## Proteins co-purifying with tagged Toll-8 from Drosophila melanogaster embryos

Toll-8 (Tollo) is a Toll-family receptor with leucine-rich repeats that helps set the positional code for planar polarized Myosin-II activation in the fruit fly embryonic ectoderm. Embryos overexpressing Toll-8 fused to a yellow fluorescent protein, both maternally and zygotically from a Gal4 driver, were lysed and the tagged receptor was captured on GFP-binding nanobody beads. Control embryos from a cross without any tagged transgene went through the same capture, so proteins enriched only in the tagged sample are candidate Toll-8 partners.

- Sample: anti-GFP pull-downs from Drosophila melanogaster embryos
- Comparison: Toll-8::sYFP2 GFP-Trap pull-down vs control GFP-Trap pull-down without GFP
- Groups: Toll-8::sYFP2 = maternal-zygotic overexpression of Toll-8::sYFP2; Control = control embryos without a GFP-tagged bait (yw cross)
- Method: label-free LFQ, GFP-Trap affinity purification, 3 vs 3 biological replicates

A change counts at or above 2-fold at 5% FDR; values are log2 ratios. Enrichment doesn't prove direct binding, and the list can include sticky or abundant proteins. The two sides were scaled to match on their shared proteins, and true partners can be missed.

Of 1175 proteins tested, 8 were enriched.

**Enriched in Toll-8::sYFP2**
- Tollo Toll-like receptor Tollo [+15.6, 3/3 agree]

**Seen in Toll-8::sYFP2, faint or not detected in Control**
- Cirl Latrophilin Cirl [3/3 replicates]
- Dmel\CG31998 Uncharacterized protein, isoform B [3/3 replicates]
- 18w 18 wheeler [3/3 replicates]
- zpg Innexin inx4 [3/3 replicates]
- CG15118 Uncharacterized protein, isoform D [3/3 replicates]
- sxc O-glycosyltransferase [3/3 replicates]
- CG13921-RB Uncharacterized protein, isoform E [3/3 replicates]

The bait itself is by far the most enriched protein. It is joined by the adhesion GPCR Cirl (Latrophilin), which is consistent with a Toll-8–Cirl complex, and by 18 wheeler, another leucine-rich-repeat Toll-family receptor. Because the bait is overexpressed, some co-purifying proteins may reflect interactions that would not occur at normal levels.